## Lipids of mouse sciatic nerve on a control low-fat diet at 16 weeks (negative-ion lipidomics)

Whole sciatic nerves were taken from male C57BL/6 mice fed a 10% fat control diet from 5 weeks of age and harvested at 16 weeks. They served as the lean reference in a study of diet-induced and diabetic neuropathy. Lipids were measured by negative-ion reversed-phase LC-MS.

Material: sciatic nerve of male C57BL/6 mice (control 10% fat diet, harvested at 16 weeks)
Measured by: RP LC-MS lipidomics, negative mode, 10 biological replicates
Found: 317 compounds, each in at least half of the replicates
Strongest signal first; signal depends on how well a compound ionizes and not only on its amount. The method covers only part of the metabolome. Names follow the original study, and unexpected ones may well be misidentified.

rank	molecule
1	PE P-36:2
2	FA 18:0
3	FA 16:0
4	PS 36:2
5	PE P-36:1
6	PE P-34:1
7	PC 42:1
8	FA 18:1
9	PE 42:1
10	PS 38:4
11	PE P-38:5
12	PE P-36:3
13	PC 42:2
14	PE 36:2
15	Arachidonic acid
16	PE P-40:6
17	PE 34:1
18	PE 36:1
19	PE P-38:4
20	PC 40:1
21	LPE 18:1
22	PC 36:1
23	PE 40:8
24	PS 42:4
25	PE P-34:2
26	PE 38:4
27	PE P-38:6
28	FA 18:2
29	PE 38:6
30	PE P-38:1
31	PE P-40:5
32	PE 36:4
33	FA 24:0
34	PS 34:0
35	PE 40:7
36	PC 32:1
37	FA 20:0
38	PC 32:2
39	PC 32:0
40	PE P-40:4
41	PE 40:6
42	PC 36:4
43	PE 38:5
44	PS 40:1
45	PI 38:4
46	PS 34:1
47	PS 42:2
48	PE P-36:0
49	PS 40:6
50	PE 42:10
51	PC 36:6
52	PC 41:1
53	CL 74:7
54	PC 40:2
55	PS 38:3
56	PE 40:1
57	PE P-36:4
58	PC 38:7
59	PC 30:0
60	PE 44:1
61	PC 39:3
62	FA 22:0
63	PS 40:5
64	PS 40:2
65	PE 36:0
66	PC 29:0
67	PS 35:1
68	PE 36:3
69	PE P-40:1
70	PC 38:1
71	CL 70:5
72	PE 38:1
73	PG 40:5
74	PC 36:2
75	PI 38:3
76	PE 34:3
77	PC 40:9
78	PG 36:0
79	PC 44:1
80	PE P-38:3
81	PC 34:2
82	PC 38:6
83	PA 36:1
84	PE 40:5
85	FA 24:1
86	PE 42:2
87	PE 42:9
88	PE P-32:1
89	PS 38:5
90	PE 40:2
91	PG 38:4
92	PC 36:5
93	PE P-38:2
94	PC 43:1
95	PE 34:2
96	CL 74:9
97	PE P-42:4
98	PS 38:1
99	PE 36:5
100	PA 38:4
101	PC 36:0
102	PC 38:4
103	PC 40:0
104	PA 36:2
105	FA 20:1
106	PE 41:1
107	PG 36:2
108	FA 22:1
109	PC 39:1
110	PS 38:2
111	PE P-42:5
112	PC 40:8
113	PC 35:1
114	PC 31:0
115	PE 32:1
116	PE 44:2
117	PS 36:3
118	PE 38:3
119	LPE 18:0
120	PC 33:1
121	PS 40:4
122	PE P-42:6
123	LPE 16:0
124	PC 38:5
125	PI 36:2
126	PA 34:1
127	PE 40:4
128	PE P-34:3
129	PC 38:3
130	PC 37:6
131	PS 40:7
132	PC 28:0
133	CL 78:3
134	PE 38:2
135	PC 44:4
136	CL 66:1
137	PG 40:6
138	PE 35:1
139	PE 38:7
140	PI 36:1
141	PC 36:3
142	PC 44:2
143	PG 38:6
144	PS 44:10
145	PE P-36:5
146	PC 46:4
147	PC 33:0
148	PE 42:7
149	PC 38:2
150	PE 44:12
151	PC 34:3
152	FA 20:2
153	PE 33:2
154	PE 35:2
155	PC 40:6
156	PA 38:3
157	PE 42:8
158	PS 34:2
159	PC 30:1
160	PA 40:5
161	PS 42:7
162	PE 35:4
163	PE 43:1
164	PG 34:1
165	PC 44:3
166	PC 40:4
167	PE P-34:0
168	LPE 20:4
169	PC 42:3
170	FA 24:2
171	PC 40:7
172	PC 44:5
173	PE 32:2
174	PA 42:1
175	LPE 22:6
176	PE P-32:0
177	PC 37:1
178	PE 44:4
179	PA 36:4
180	PI 38:5
181	PI 40:5
182	PE P-33:1
183	PI 34:2
184	LPE 22:4
185	PI 40:6
186	PE 42:4
187	PC 43:2
188	CL 72:3
189	CL 66:3
190	LPE 20:1
191	PC 42:4
192	PC 46:5
193	PE 37:5
194	CL 74:3
195	PI 36:4
196	PA 32:1
197	PE 44:3
198	CL 70:1
199	LPE 18:2
200	PG 32:0
201	PA 38:1
202	PE 35:3
203	PC 34:1
204	CerP 34:1
205	PE 37:4
206	PC 40:5
207	PI 36:3
208	PS 44:12
209	PA 40:6
210	PI 38:6
211	PA 40:3
212	PC 39:7
213	PA 34:2
214	PS 36:1
215	PE 40:3
216	PC 42:5
217	PE 46:4
218	PE P-42:1
219	PE 30:0
220	PS 42:8
221	PC 40:3
222	PG 38:2
223	LPE 22:5
224	CL 72:5
225	LPE 16:1
226	PG 33:0
227	PS 44:11
228	PI 37:4
229	PC 42:10
230	FA 22:2
231	PC 33:2
232	FA 22:3
233	PS 36:4
234	PE 39:1
235	PC 35:2
236	PC 35:3
237	PS 37:4
238	PC 39:6
239	PC 46:6
240	PE 34:4
241	PG 38:3
242	PC 37:2
243	PC 35:4
244	LPE 22:1
245	PG 44:9
246	PE P-38:0
247	PE 32:0
248	PG 44:12
249	PC 44:12
250	PE 33:1
251	PC 34:4
252	PA 38:6
253	PS 38:6
254	PE 37:1
255	LPE 24:0
256	LPE 20:3
257	PG 36:4
258	PE 37:2
259	PC 32:3
260	PC 42:9
261	PC 39:4
262	PG 34:2
263	PG 36:3
264	LPE 17:1
265	PE P-44:4
266	LPE 20:0
267	PC 37:4
268	LPE 24:4
269	PC 46:1
270	LPE 17:0
271	PS 42:1
272	PC 42:8
273	Cer 18:1;O2/24:0
274	CL 68:2
275	Cer 18:1;O2/24:1
276	PS 40:8
277	PE 33:0
278	FA 24:3
279	PE 39:4
280	PC 42:6
281	PE 35:0
282	PS 35:2
283	Cer 18:1;O2/16:0
284	LPE 22:0
285	PG 38:5
286	PG 40:7
287	LPE 24:1
288	PE P-33:0
289	PC 41:6
290	PG 40:8
291	PG 44:10
292	PC 45:4
293	PC 34:5
294	PE P-30:0
295	PC 37:3
296	Cer 18:1;O2/22:0
297	LPE 20:2
298	PC 44:10
299	PC 42:7
300	CL 72:6
301	PS 42:10
302	PA 32:0
303	PG 42:10
304	PG 44:11
305	Cer 18:1;O2/20:0
306	Cer 18:1;O2/18:0
307	LPE 26:0
308	PG 42:9
309	LPE 18:3
310	PG 42:7
311	PG 42:8
312	PI 40:8
313	PG 38:7
314	PG 32:1
315	PG 34:3
316	LPE 20:5
317	CL 76:12

The plasmalogen PE P-36:2 ranks first, and ethanolamine plasmalogens are prominent throughout, as expected for myelinated nerve, where Schwann cell myelin is rich in these lipids. Free stearic and palmitic acids also rank high. Whole nerve also carries epineurial connective tissue and fat.